## dhaL (Putative dihydroxyacetone kinase, C-terminal domain), Klebsiella pneumoniae

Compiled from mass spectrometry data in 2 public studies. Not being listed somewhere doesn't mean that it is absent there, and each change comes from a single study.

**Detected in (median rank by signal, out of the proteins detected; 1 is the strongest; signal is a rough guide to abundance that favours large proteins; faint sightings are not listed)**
cultured cells  no. 450 of 1200 (2 studies, 400 to 500)

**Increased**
PaDBS1R1-sensitive Klebsiella pneumoniae grown in LB medium; PaDBS1R1 (5.8 µmol/L) vs untreated, in sensitive strain: 2.4x (n=3)

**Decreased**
PaDBS1R1-resistant Klebsiella pneumoniae grown in LB medium vs PaDBS1R1-sensitive Klebsiella pneumoniae grown in LB medium; resistant vs sensitive strain, both grown with 5.8 µmol/L PaDBS1R1: 4x (n=3)